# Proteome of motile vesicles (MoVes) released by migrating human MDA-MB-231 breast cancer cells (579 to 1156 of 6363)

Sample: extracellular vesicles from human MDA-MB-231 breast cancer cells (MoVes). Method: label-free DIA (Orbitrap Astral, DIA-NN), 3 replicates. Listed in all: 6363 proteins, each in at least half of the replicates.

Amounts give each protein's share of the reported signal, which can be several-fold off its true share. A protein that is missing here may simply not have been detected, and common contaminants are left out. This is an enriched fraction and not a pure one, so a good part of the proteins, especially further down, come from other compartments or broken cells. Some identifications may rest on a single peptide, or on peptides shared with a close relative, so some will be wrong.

Rank	Gene name	Abundance (%)	Usual location
579	GDI2	0.029	cytoplasm and membrane
580	ALDH1B1	0.029	mitochondrion
581	NDUFA11	0.029	mitochondrion
582	S100A4	0.029	secreted and nucleus
583	TIMM23	0.028	mitochondrion
584	FLOT2	0.028	cell membrane and membrane
585	NFU1	0.028	mitochondrion and cytoplasm
586	APLP2	0.028	cell membrane and nucleus
587	PCBP2	0.028	nucleus and cytoplasm
588	SERPINE1	0.028	secreted
589	CASK	0.028	nucleus and cytoplasm
590	EEF1D	0.028	nucleus
591	TMEM63A	0.028	lysosome and early endosome membrane
592	CAPN2	0.028	cytoplasm and cell membrane
593	APH1A	0.028	endoplasmic reticulum and Golgi
594	TPM3	0.028	cytoplasm and cytoskeleton
595	RAB11A	0.028	cell membrane and endosome membrane
596	GLG1	0.028	Golgi and cytoplasm
597	ELOVL1	0.028	endoplasmic reticulum
598	NDUFS7	0.028	mitochondrion
599	ACOT1	0.027	cytoplasm and cytosol
600	MRPL17	0.027	mitochondrion
601	PMPCB	0.027	mitochondrion
602	PMPCA	0.027	mitochondrion
603	RAN	0.027	nucleus and cytoplasm
604	COX20	0.027	mitochondrion
605	PDIA5	0.027	endoplasmic reticulum
606	GARS1	0.027	cytoplasm and cell projection
607	SELENOT	0.027	endoplasmic reticulum
608	ACSL4	0.027	mitochondrion and peroxisome
609	MCAM	0.027	membrane
610	HRAS	0.027	cell membrane and Golgi
611	ANTXR2	0.027	cell membrane and endoplasmic reticulum
612	PSME1	0.027	
613	ARPC3	0.027	cytoplasm and cytoskeleton
614	KPNA2	0.027	cytoplasm and nucleus
615	PSMC3	0.027	cytoplasm and nucleus
616	UQCRH	0.027	mitochondrion
617	SDCBP	0.027	cell junction and focal adhesion
618	PSMD8	0.026	
619	HSP90B2P	0.026	
620	RPL6	0.026	cytoplasm and cytosol
621	FTL	0.026	cytoplasmic vesicle and autophagosome
622	PYGL	0.026	cytoplasm and cytosol
623	ADAM15	0.026	endomembrane system and cell junction
624	PDE12	0.026	mitochondrion
625	ATP2B4	0.026	cell membrane and cell projection
626	CLPTM1L	0.026	endoplasmic reticulum
627	SLC38A1	0.026	cell membrane
628	BCAP31	0.026	endoplasmic reticulum
629	LACTB	0.026	mitochondrion
630	AGPAT2	0.026	endoplasmic reticulum
631	IGF2R	0.026	Golgi and endosome membrane
632	TUBB4A	0.026	cytoplasm and cytoskeleton
633	CD46	0.026	cytoplasmic vesicle and secretory vesicle
634	ACLY	0.026	cytoplasm and cytosol
635	UGGT1	0.026	endoplasmic reticulum
636	PRDX2	0.026	cytoplasm
637	CAPZB	0.026	cytoplasm and cytoskeleton
638	SLC6A6	0.026	cell membrane
639	SPTBN1	0.025	cytoplasm and cytoskeleton
640	TIMM29	0.025	mitochondrion
641	NDFIP1	0.025	endosome membrane and Golgi
642	DNAJB12	0.025	endoplasmic reticulum and nucleus
643	LIN7C	0.025	cell membrane and basolateral cell membrane
644	CCT6A	0.025	cytoplasm
645	GPX8	0.025	membrane
646	PTGS2	0.025	microsome membrane and endoplasmic reticulum
647	G6PD	0.025	cytoplasm and cytosol
648	NDUFS8	0.025	mitochondrion
649	STOM	0.025	cell membrane and cytoplasm
650	HPCAL1	0.025	membrane
651	TACSTD2	0.025	membrane
652	RNH1	0.025	cytoplasm and nucleus
653	STEAP3	0.025	endosome membrane
654	CCT7	0.025	cytoplasm
655	PEBP1	0.025	cytoplasm
656	MYO1B	0.025	
657	ARL1	0.025	Golgi and membrane
658	PLOD1	0.024	rough endoplasmic reticulum membrane
659	CHMP4B	0.024	cytoplasm and cytosol
660	RDX	0.024	cell membrane and cytoplasm
661	MRPL22	0.024	mitochondrion
662	ECI2	0.024	mitochondrion and peroxisome
663	MT-ND6	0.024	mitochondrion
664	SLC25A12	0.024	mitochondrion
665	CNPY2	0.024	endoplasmic reticulum
666	DNAJC19	0.024	mitochondrion
667	PAFAH1B2	0.024	cytoplasm
668	LDLR	0.024	cell membrane and membrane
669	SPPL2A	0.024	late endosome membrane and lysosome
670	HACD3	0.024	endoplasmic reticulum
671	NDUFB9	0.024	mitochondrion
672	TM9SF1	0.024	lysosome and cytoplasmic vesicle
673	CCT2	0.024	cytoplasm
674	PFKP	0.024	cytoplasm
675	PIGT	0.024	endoplasmic reticulum
676	ACTR3	0.024	cytoplasm and cytoskeleton
677	SCCPDH	0.024	
678	PTPRJ	0.024	cell membrane and cell projection
679	RP2	0.024	cell membrane and cell projection
680	TMEM11	0.024	mitochondrion
681	AK3	0.024	mitochondrion
682	RPL18	0.024	cytoplasm and cytosol
683	RACK1	0.024	cell membrane and cytoplasm
684	FUT8	0.024	Golgi
685	MGAT2	0.023	Golgi
686	TALDO1	0.023	nucleus and cytoplasm
687	COPA	0.023	cytoplasm and Golgi
688	ME2	0.023	mitochondrion
689	SLC5A6	0.023	cell membrane and apical cell membrane
690	ABCD3	0.023	peroxisome
691	PAICS	0.023	
692	MRPS23	0.023	mitochondrion
693	CYRIB	0.023	membrane and mitochondrion
694	PAFAH1B3	0.023	cytoplasm
695	PPP2R1A	0.023	cytoplasm and nucleus
696	SLC2A3	0.023	cell membrane and perikaryon
697	DNAJC11	0.023	mitochondrion
698	MRPL47	0.023	mitochondrion
699	PSMA6	0.023	cytoplasm and nucleus
700	TMX3	0.023	endoplasmic reticulum
701	TMEM30A	0.023	membrane and cell membrane
702	DIABLO	0.023	mitochondrion and cytoplasm
703	MRPL20	0.023	mitochondrion
704	ATAD3B	0.023	mitochondrion
705	IVD	0.023	mitochondrion
706	RPS13	0.023	cytoplasm and nucleus
707	ATP5ME	0.023	mitochondrion
708	RAB2A	0.023	endoplasmic reticulum and melanosome
709	F11R	0.023	cell junction and tight junction
710	MRPL2	0.022	mitochondrion
711	MFSD10	0.022	nucleus and cell membrane
712	SYVN1	0.022	endoplasmic reticulum
713	RPS2	0.022	cytoplasm and nucleus
714	PREB	0.022	endoplasmic reticulum and nucleus
715	SUCLG1	0.022	mitochondrion
716	GPI	0.022	cytoplasm and secreted
717	FAM136A	0.022	
718	CCT3	0.022	cytoplasm
719	MANF	0.022	secreted and endoplasmic reticulum
720	LSS	0.022	endoplasmic reticulum
721	NDUFB5	0.022	mitochondrion
722	TMED1	0.022	cell membrane and endoplasmic reticulum
723	IPO5	0.022	cytoplasm and nucleus
724	PTGES2	0.022	Golgi and cytoplasm
725	ACOT13	0.022	cytoplasm and cytosol
726	PPP2CA	0.022	cytoplasm and nucleus
727	ITGAV	0.022	cell membrane and cell junction
728	LRRC8A	0.022	cell membrane and lysosome
729	TRMT10C	0.022	mitochondrion
730	TUSC3	0.022	endoplasmic reticulum
731	S100A11	0.022	cytoplasm and nucleus
732	RPS15A	0.022	cytoplasm and nucleus
733	MRPL10	0.022	mitochondrion
734	MRPL19	0.022	mitochondrion
735	RDH11	0.021	endoplasmic reticulum
736	TMEM14C	0.021	mitochondrion
737	PSMD6	0.021	
738	SLC44A1	0.021	cell membrane and mitochondrion
739	EMC7	0.021	endoplasmic reticulum
740	MRPL11	0.021	mitochondrion
741	TCP1	0.021	cytoplasm and cytosol
742	EIF3K	0.021	nucleus and cytoplasm
743	UBE2D3	0.021	cell membrane and endosome membrane
744	PPP3CA	0.021	cytoplasm and cell membrane
745	CLIC4	0.021	cytoplasm and cytoskeleton
746	TMEM256	0.021	membrane
747	RPS4X	0.021	cytoplasm and nucleus
748	P4HA1	0.021	endoplasmic reticulum
749	BLMH	0.021	cytoplasm and cytoplasmic granule
750	PRMT5	0.021	cytoplasm and nucleus
751	DCXR	0.021	membrane
752	MAN2A1	0.021	Golgi
753	ITSN1	0.021	endomembrane system and synapse
754	PRXL2A	0.021	cytoplasm and secreted
755	ALG2	0.021	endoplasmic reticulum
756	SEC63	0.021	endoplasmic reticulum
757	PCBP1	0.021	nucleus and cytoplasm
758	SLC17A5	0.021	basolateral cell membrane and cytoplasmic vesicle
759	NOA1	0.021	mitochondrion
760	CARS2	0.021	mitochondrion
761	MRPL58	0.021	mitochondrion
762	PAFAH1B1	0.021	cytoplasm and cytoskeleton
763	NPEPPS	0.021	cytoplasm and cytosol
764	TST	0.021	mitochondrion
765	MRPL23	0.021	mitochondrion
766	LAP3	0.021	cytoplasm
767	MRPL55	0.021	mitochondrion
768	UNC80	0.021	cell membrane
769	SRM	0.021	
770	TNFRSF10B	0.021	membrane
771	CXADR	0.02	cell membrane and basolateral cell membrane
772	SLC25A33	0.02	mitochondrion
773	ANO10	0.02	cell membrane
774	FKBP11	0.02	membrane
775	TECR	0.02	endoplasmic reticulum
776	CYP51A1	0.02	endoplasmic reticulum and microsome membrane
777	CCT8	0.02	cytoplasm and cytoskeleton
778	UQCC1	0.02	mitochondrion and cytoplasmic vesicle
779	PRPS2	0.02	
780	RHEB	0.02	endomembrane system and lysosome
781	TMEM87A	0.02	cell membrane and Golgi
782	DTYMK	0.02	
783	MTPAP	0.02	cytoplasm and mitochondrion
784	IARS1	0.02	cytoplasm and cytosol
785	PSMA4	0.02	cytoplasm and nucleus
786	ZMPSTE24	0.02	endoplasmic reticulum and nucleus
787	SLC30A1	0.02	cell membrane and basolateral cell membrane
788	HSDL2	0.02	peroxisome and mitochondrion
789	ARPC2	0.02	cytoplasm and cytoskeleton
790	PSMD2	0.02	
791	SCO2	0.02	mitochondrion
792	IMPDH2	0.02	cytoplasm and nucleus
793	GNAI3	0.02	cytoplasm and cell membrane
794	CRYZ	0.02	cytoplasm
795	NT5DC2	0.02	cytoplasm
796	ZDHHC20	0.02	Golgi and cell membrane
797	PAK2	0.019	cytoplasm and nucleus
798	VPS26A	0.019	cytoplasm and endosome membrane
799	PPP1CA	0.019	cytoplasm and nucleus
800	NUMB	0.019	cell membrane and endosome membrane
801	MRPL46	0.019	mitochondrion
802	ANO6	0.019	cell membrane
803	RFTN1	0.019	cell membrane and cytoplasm
804	CLPX	0.019	mitochondrion
805	ERGIC3	0.019	endoplasmic reticulum and Golgi
806	TAP1	0.019	endoplasmic reticulum
807	MRS2	0.019	mitochondrion
808	COL13A1	0.019	cell membrane and postsynaptic cell membrane
809	MRPL53	0.019	mitochondrion
810	GLS	0.019	mitochondrion and cytoplasm
811	DPM3	0.019	endoplasmic reticulum
812	HARS1	0.019	cytoplasm
813	B2M	0.019	secreted and cell surface
814	SCARB1	0.019	cell membrane and membrane
815	ATP6AP1	0.019	endoplasmic reticulum and cytoplasmic vesicle
816	PCK2	0.019	mitochondrion
817	ACP2	0.019	lysosome
818	ABCC1	0.019	cell membrane and basolateral cell membrane
819	NUDCD1	0.019	cytoplasm and nucleus
820	RPL27A	0.019	cytoplasm
821	P3H1	0.019	endoplasmic reticulum and secreted
822	PLPP2	0.019	membrane and cell membrane
823	HIBCH	0.019	mitochondrion
824	SURF1	0.019	mitochondrion
825	NDUFA2	0.019	mitochondrion
826	OLA1	0.019	cytoplasm and nucleus
827	MRPL49	0.019	mitochondrion
828	CPNE1	0.019	nucleus and cytoplasm
829	CMC1	0.019	mitochondrion
830	COPB1	0.019	cytoplasm and Golgi
831	MGAT1	0.018	Golgi and cytoplasm
832	TARS2	0.018	mitochondrion
833	UGP2	0.018	cytoplasm
834	MCUB	0.018	mitochondrion
835	ASNS	0.018	
836	MRPL9	0.018	mitochondrion
837	EIF2B5	0.018	cytoplasm and cytosol
838	PSAP	0.018	lysosome and secreted
839	ANXA11	0.018	cytoplasm and melanosome
840	HTRA2	0.018	mitochondrion and endoplasmic reticulum
841	RAB13	0.018	cell membrane and cytoplasmic vesicle membrane
842	TIMM21	0.018	mitochondrion
843	TMX4	0.018	nucleus and endoplasmic reticulum
844	NME2	0.018	cytoplasm and cell projection
845	ITM2B	0.018	Golgi and cell membrane
846	CSNK2A1	0.018	nucleus
847	HSD17B11	0.018	endoplasmic reticulum and lipid droplet
848	NDUFAF1	0.018	mitochondrion
849	LASP1	0.018	cytoplasm and cell cortex
850	NDUFAF3	0.018	nucleus and mitochondrion
851	SPTLC1	0.018	endoplasmic reticulum
852	PSMC1	0.018	cytoplasm and nucleus
853	PIGS	0.018	endoplasmic reticulum
854	SEC61G	0.018	endoplasmic reticulum
855	CAT	0.018	peroxisome
856	DHODH	0.018	mitochondrion
857	VAT1	0.018	cytoplasm and mitochondrion
858	CERS2	0.018	endoplasmic reticulum
859	IFITM3	0.018	cell membrane and late endosome membrane
860	MPC2	0.017	mitochondrion
861	DNAJB11	0.017	endoplasmic reticulum
862	MRPL13	0.017	mitochondrion
863	GOLM1	0.017	Golgi
864	MAOA	0.017	mitochondrion
865	NAPA	0.017	cell membrane
866	HSD17B4	0.017	peroxisome
867	NAA15	0.017	cytoplasm and nucleus
868	EARS2	0.017	mitochondrion
869	ERBIN	0.017	cell junction and hemidesmosome
870	CLPB	0.017	mitochondrion
871	GLO1	0.017	
872	SACM1L	0.017	endoplasmic reticulum and Golgi
873	BCS1L	0.017	mitochondrion
874	MICOS13	0.017	mitochondrion
875	PGD	0.017	cytoplasm
876	PIGU	0.017	endoplasmic reticulum
877	DARS2	0.017	mitochondrion
878	GSR	0.017	mitochondrion and cytoplasm
879	VKORC1L1	0.017	endoplasmic reticulum
880	RAB5A	0.017	cell membrane and early endosome membrane
881	RRAS2	0.017	cell membrane and Golgi
882	MRPS28	0.017	mitochondrion
883	AGPAT5	0.017	endoplasmic reticulum and nucleus
884	CCDC47	0.017	endoplasmic reticulum and rough endoplasmic reticulum membrane
885	MOB1A	0.017	
886	DIAPH1	0.017	cell membrane and cell projection
887	TSPAN4	0.017	cell membrane
888	AGPS	0.017	peroxisome
889	GET3	0.017	cytoplasm and endoplasmic reticulum
890	DNAJC3	0.017	endoplasmic reticulum
891	RUVBL2	0.017	nucleus and nucleoplasm
892	LAMB1	0.016	secreted and extracellular space
893	KRT8	0.016	cytoplasm and nucleus
894	PLSCR1	0.016	cell membrane and nucleus
895	MCU	0.016	mitochondrion
896	PSMD13	0.016	
897	RAB6A	0.016	Golgi and cytoplasmic vesicle
898	COX6B1	0.016	mitochondrion
899	PSMC2	0.016	cytoplasm
900	LYPLA1	0.016	cytoplasm and cell membrane
901	HSPA4	0.016	cytoplasm
902	EIF3E	0.016	cytoplasm and nucleus
903	ROMO1	0.016	mitochondrion
904	CHMP2A	0.016	late endosome membrane and nucleus
905	PGLS	0.016	cytoplasm
906	TMEM97	0.016	rough endoplasmic reticulum membrane and nucleus
907	SDHC	0.016	mitochondrion
908	HSPH1	0.016	cytoplasm
909	ATP6V0A1	0.016	cytoplasmic vesicle and clathrin-coated vesicle membrane
910	SQSTM1	0.016	cytoplasmic vesicle and autophagosome
911	DSTN	0.016	
912	ARPC5	0.016	cytoplasm and cytoskeleton
913	UQCC2	0.016	mitochondrion
914	RHOC	0.016	cell membrane and cleavage furrow
915	TIMM13	0.016	mitochondrion
916	GNG10	0.016	cell membrane
917	RPL7	0.016	cytoplasm
918	PSMA2	0.016	cytoplasm and nucleus
919	LARS2	0.016	mitochondrion
920	FMNL1	0.016	cytoplasm and cell membrane
921	ESAM	0.016	cell junction and adherens junction
922	ORMDL3	0.016	endoplasmic reticulum
923	MAIP1	0.016	mitochondrion
924	SFN	0.016	cytoplasm and nucleus
925	GSTP1	0.016	cytoplasm and mitochondrion
926	TIMM10	0.016	mitochondrion
927	TPT1	0.016	cytoplasm
928	AGPAT1	0.016	endoplasmic reticulum
929	HEXB	0.016	lysosome and cytoplasmic vesicle
930	ADGRF5	0.016	cell membrane
931	MRPL15	0.016	mitochondrion
932	PTK7	0.016	membrane and cell junction
933	ITGB5	0.016	cell membrane
934	PPP2R5E	0.016	cytoplasm
935	PSMA7	0.015	cytoplasm and nucleus
936	DPY19L1	0.015	endoplasmic reticulum
937	ACTR2	0.015	cytoplasm and cytoskeleton
938	RPL7A	0.015	cytoplasm
939	HSPA13	0.015	microsome and endoplasmic reticulum
940	RPS14	0.015	cytoplasm and nucleus
941	RPL30	0.015	cytoplasm
942	EIF6	0.015	cytoplasm and nucleus
943	FKBP9	0.015	endoplasmic reticulum
944	ERG28	0.015	endoplasmic reticulum
945	NDUFB2	0.015	mitochondrion
946	ABHD11	0.015	mitochondrion
947	EIF4G1	0.015	cytoplasm and nucleus
948	RPS12	0.015	cytoplasm and nucleus
949	RPL13A	0.015	cytoplasm
950	MRPS15	0.015	mitochondrion
951	MARCKS	0.015	cell membrane and cytoplasm
952	NACA	0.015	cytoplasm and nucleus
953	NFS1	0.015	mitochondrion and cytoplasm
954	SRI	0.015	cytoplasm and sarcoplasmic reticulum membrane
955	TOR4A	0.015	membrane
956	PAM16	0.015	mitochondrion
957	ENPP1	0.015	cell membrane and basolateral cell membrane
958	CSTB	0.015	cytoplasm and nucleus
959	XPO1	0.015	cytoplasm and nucleus
960	RNF149	0.015	membrane
961	SFXN2	0.015	mitochondrion
962	MYO6	0.015	Golgi and nucleus
963	OTUB1	0.015	cytoplasm
964	PLOD2	0.015	rough endoplasmic reticulum membrane
965	PPA1	0.015	cytoplasm
966	GBA1	0.015	lysosome
967	GALNT7	0.015	Golgi
968	LMF2	0.015	endoplasmic reticulum
969	YES1	0.015	cell membrane and cytoplasm
970	GART	0.015	
971	ABCB10	0.015	mitochondrion
972	ESYT2	0.015	cell membrane and endoplasmic reticulum
973	CAV2	0.015	nucleus and cytoplasm
974	PDP1	0.015	mitochondrion
975	FASTKD2	0.015	mitochondrion
976	SLC12A2	0.015	basolateral cell membrane
977	NDUFA8	0.015	mitochondrion
978	TMEM245	0.015	membrane
979	MRPL3	0.015	mitochondrion
980	TSPAN14	0.015	cell membrane
981	SLC25A20	0.015	mitochondrion
982	AGPAT3	0.015	endoplasmic reticulum and nucleus
983	RMDN1	0.015	cytoplasm and cytoskeleton
984	RPL18A	0.014	cytoplasm
985	PSMA3	0.014	cytoplasm and nucleus
986	MTHFD2	0.014	mitochondrion
987	POLRMT	0.014	mitochondrion
988	TBCA	0.014	cytoplasm and cytoskeleton
989	VKORC1	0.014	endoplasmic reticulum
990	MRM3	0.014	mitochondrion
991	EIF3F	0.014	cytoplasm
992	TIMM10B	0.014	mitochondrion
993	ARPC5L	0.014	cytoplasm and cytoskeleton
994	PDHX	0.014	mitochondrion
995	YWHAH	0.014	
996	MTDH	0.014	endoplasmic reticulum and nucleus
997	GLRX3	0.014	cytoplasm and cytosol
998	PDF	0.014	mitochondrion
999	HS2ST1	0.014	Golgi
1000	MT-ND4	0.014	mitochondrion
1001	DNAJC5	0.014	cytoplasm and cytosol
1002	KIF5B	0.014	cytoplasm and cytoskeleton
1003	RAB27A	0.014	membrane and melanosome
1004	MTHFD1	0.014	cytoplasm
1005	DOCK9	0.014	endomembrane system
1006	EMC2	0.014	endoplasmic reticulum
1007	TSFM	0.014	mitochondrion
1008	EIF3B	0.014	cytoplasm and stress granule
1009	TTN	0.014	cytoplasm and nucleus
1010	ST13	0.014	cytoplasm
1011	RABGGTA	0.014	
1012	MCCC2	0.014	mitochondrion
1013	ARPC1B	0.014	cytoplasm and cytoskeleton
1014	SYNCRIP	0.014	cytoplasm and microsome
1015	CCRL2	0.014	cell membrane
1016	HSPA2	0.014	cytoplasm and cytoskeleton
1017	COQ8A	0.014	mitochondrion
1018	GNAQ	0.014	cell membrane and Golgi
1019	HDHD5	0.014	
1020	ADPGK	0.014	secreted
1021	OAS2	0.014	cytoplasm and perinuclear region
1022	NUCB1	0.014	Golgi and cytoplasm
1023	C1GALT1	0.014	membrane
1024	QSOX1	0.014	Golgi and secreted
1025	APOOL	0.014	mitochondrion
1026	DHRS7	0.014	endoplasmic reticulum
1027	NT5DC3	0.014	
1028	RPS3A	0.014	cytoplasm and nucleus
1029	PSMB3	0.014	cytoplasm and nucleus
1030	LRRC59	0.014	microsome membrane and endoplasmic reticulum
1031	PIGK	0.014	endoplasmic reticulum
1032	CAVIN1	0.014	membrane and caveola
1033	CSNK1G3	0.014	cytoplasm
1034	NIPSNAP1	0.014	mitochondrion
1035	REXO2	0.014	mitochondrion and cytoplasm
1036	VPS13C	0.014	mitochondrion and lipid droplet
1037	SEL1L	0.014	endoplasmic reticulum
1038	UBE2N	0.014	nucleus and cytoplasm
1039	MRPS18B	0.013	mitochondrion
1040	CBR1	0.013	cytoplasm
1041	CACYBP	0.013	nucleus and cytoplasm
1042	DYSF	0.013	cell membrane and sarcolemma
1043	SORT1	0.013	Golgi and endosome membrane
1044	RAB23	0.013	cell membrane and cytoplasm
1045	PSMA5	0.013	cytoplasm and nucleus
1046	MT-ND2	0.013	mitochondrion
1047	ANLN	0.013	nucleus and cytoplasm
1048	MMUT	0.013	mitochondrion and cytoplasm
1049	BASP1	0.013	cell membrane and cell projection
1050	CORO1C	0.013	cell membrane and cell projection
1051	SLC35A2	0.013	endoplasmic reticulum and Golgi
1052	EPHB2	0.013	cell membrane and cell projection
1053	SDC4	0.013	membrane and secreted
1054	CRAT	0.013	endoplasmic reticulum and peroxisome
1055	SMIM15	0.013	membrane
1056	SARS1	0.013	cytoplasm and nucleus
1057	CLGN	0.013	endoplasmic reticulum
1058	GCSH	0.013	mitochondrion
1059	GLRX5	0.013	mitochondrion
1060	LRP10	0.013	membrane and coated pit
1061	JAK1	0.013	endomembrane system
1062	DLG1	0.013	cell membrane and basolateral cell membrane
1063	H2BC3	0.013	nucleus and chromosome
1064	ARCN1	0.013	cytoplasm and Golgi
1065	NUTF2	0.013	cytoplasm and cytosol
1066	KARS1	0.013	cytoplasm and cytosol
1067	NADK2	0.013	mitochondrion
1068	SYS1	0.013	Golgi
1069	SBDS	0.013	cytoplasm and nucleus
1070	ATP11A	0.013	cell membrane and early endosome
1071	NLN	0.013	mitochondrion and cytoplasm
1072	ADSS2	0.013	cytoplasm and mitochondrion
1073	ITPR3	0.013	endoplasmic reticulum and cytoplasmic vesicle
1074	ADAM9	0.013	cell membrane and secreted
1075	ERLEC1	0.013	endoplasmic reticulum
1076	ILVBL	0.013	endoplasmic reticulum
1077	FDXR	0.013	mitochondrion
1078	COX5A	0.013	mitochondrion
1079	DARS1	0.013	cytoplasm and cytosol
1080	FAH	0.013	
1081	DNAJC10	0.013	endoplasmic reticulum
1082	RPL14	0.013	cytoplasm
1083	PACC1	0.013	cell membrane
1084	AKR1B1	0.013	cytoplasm
1085	SLC4A2	0.013	apical cell membrane and basolateral cell membrane
1086	DAG1	0.013	secreted and extracellular space
1087	EIF3C	0.013	cytoplasm
1088	NMES1	0.013	nucleus
1089	SPR	0.013	cytoplasm
1090	KIAA2013	0.013	membrane
1091	MCAT	0.013	mitochondrion
1092	PITPNB	0.013	Golgi and endoplasmic reticulum
1093	LGALS3	0.013	cytoplasm and nucleus
1094	SEPTIN2	0.013	cytoplasm and cytoskeleton
1095	IDE	0.013	cytoplasm and cytosol
1096	GTPBP10	0.013	nucleus and nucleolus
1097	SUPV3L1	0.013	nucleus and mitochondrion
1098	SUN1	0.013	nucleus
1099	PSMD11	0.013	nucleus and cytoplasm
1100	EIF3M	0.013	cytoplasm
1101	LAMB3	0.013	secreted and extracellular space
1102	UBE3C	0.013	
1103	MRPS5	0.013	mitochondrion
1104	NPM1	0.013	nucleus and nucleolus
1105	GADD45GIP1	0.013	mitochondrion and nucleus
1106	RPL15	0.013	cytoplasm
1107	ETFDH	0.012	mitochondrion
1108	RUVBL1	0.012	nucleus and nucleoplasm
1109	LYN	0.012	cell membrane and nucleus
1110	TOMM6	0.012	mitochondrion
1111	MTIF2	0.012	mitochondrion
1112	IDH3G	0.012	mitochondrion
1113	NDUFAF4	0.012	mitochondrion and membrane
1114	HUWE1	0.012	cytoplasm and nucleus
1115	AARS2	0.012	mitochondrion
1116	ALDH6A1	0.012	mitochondrion
1117	JUP	0.012	cell junction and adherens junction
1118	CCT5	0.012	cytoplasm and cytoskeleton
1119	CAPG	0.012	nucleus and cytoplasm
1120	FUNDC2	0.012	mitochondrion and nucleus
1121	ALG5	0.012	endoplasmic reticulum
1122	LLGL1	0.012	early endosome membrane and Golgi
1123	RPL34	0.012	cytoplasm and cytosol
1124	RARS1	0.012	cytoplasm and cytosol
1125	ACADSB	0.012	mitochondrion
1126	CAB39	0.012	cytoplasm
1127	NIPSNAP3A	0.012	cytoplasm and cytosol
1128	TSN	0.012	cytoplasm and nucleus
1129	PSMD14	0.012	
1130	MRPL28	0.012	mitochondrion
1131	HSP90AB4P	0.012	cytoplasm
1132	NUDT19	0.012	peroxisome
1133	ATP13A3	0.012	recycling endosome membrane and early endosome membrane
1134	TUBB3	0.012	cytoplasm and cytoskeleton
1135	TPBG	0.012	cell membrane
1136	SNAP23	0.012	cell membrane and synapse
1137	CAD	0.012	cytoplasm and nucleus
1138	TOR1A	0.012	endoplasmic reticulum and nucleus
1139	MRPL48	0.012	mitochondrion
1140	ALG3	0.012	endoplasmic reticulum
1141	LEMD2	0.012	nucleus and cytoplasm
1142	HSPB1	0.012	cytoplasm and nucleus
1143	NHERF1	0.012	cytoplasm and apical cell membrane
1144	CNN3	0.012	
1145	S100A13	0.012	cytoplasm and secreted
1146	PCMT1	0.012	cytoplasm and cytosol
1147	RPL35	0.012	cytoplasm
1148	MCUR1	0.012	mitochondrion
1149	TMEM50A	0.012	membrane
1150	IFI27L2	0.012	mitochondrion
1151	IDH3B	0.012	mitochondrion
1152	CPNE3	0.012	nucleus and cytoplasm
1153	SDHD	0.012	mitochondrion
1154	CHMP2B	0.012	cytoplasm and cytosol
1155	MT-CO1	0.012	mitochondrion
1156	TMEM38B	0.012	endoplasmic reticulum